LOC123061175, ATP citrate synthase in Triticum aestivum [A0A3B6EF27]

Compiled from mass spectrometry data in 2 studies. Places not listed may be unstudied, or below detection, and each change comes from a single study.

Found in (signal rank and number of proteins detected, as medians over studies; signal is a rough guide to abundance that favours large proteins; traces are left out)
  root: no. 120 of 6100 (1 study)
  leaf: no. 130 of 4100 (1 study)

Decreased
  drought (20% PEG-6000, 8 days) vs control [leaves of hydroponically grown wheat seedlings (cultivar Leningradskaya 6)]: 1.4-fold (n=3)